**Acetaminophen glucuronide**

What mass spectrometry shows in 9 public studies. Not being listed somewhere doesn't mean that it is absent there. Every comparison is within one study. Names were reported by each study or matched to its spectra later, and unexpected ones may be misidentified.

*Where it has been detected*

urine (Homo sapiens) — 3 studies
blood plasma (Homo sapiens) — 2 studies
pancreatic cyst fluid (Homo sapiens) — 1 study
liver (Homo sapiens) — 1 study
jejunum lumen (Homo sapiens) — 1 study
clear cell renal cell carcinoma (Homo sapiens) — 1 study
kidney (Homo sapiens) — 1 study